Lysine--tRNA ligase (lysS), Akkermansia muciniphila [B2UQ97]

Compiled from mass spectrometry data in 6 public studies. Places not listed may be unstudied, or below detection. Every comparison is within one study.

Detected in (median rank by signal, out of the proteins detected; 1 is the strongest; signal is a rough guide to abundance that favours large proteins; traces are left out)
cultured cells  rank 260 of 1400 (4 studies, 140 to 340)
feces (Mus musculus with Bacteroides caecimuris with Akkermansia muciniphila)  rank 2000 of 3900 (1 study)

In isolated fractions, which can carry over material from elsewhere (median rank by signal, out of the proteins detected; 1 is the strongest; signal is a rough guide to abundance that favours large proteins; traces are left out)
cultured cells, extracellular vesicles  rank 74 of 1200 (1 study)
cultured cells, EV-free supernatant  rank 200 of 1000 (1 study)

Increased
feces of gnotobiotic mice colonized with Bacteroides caecimuris; added Akkermansia muciniphila vs Bacteroides caecimuris alone, in control mice: quantified only in wild type, +Akkermansia (n=6)
feces of gnotobiotic mice colonized with Bacteroides caecimuris; added Akkermansia muciniphila vs Bacteroides caecimuris alone, in Hsp60-deleted mice: quantified only in Hsp60 deletion, +Akkermansia (n=6)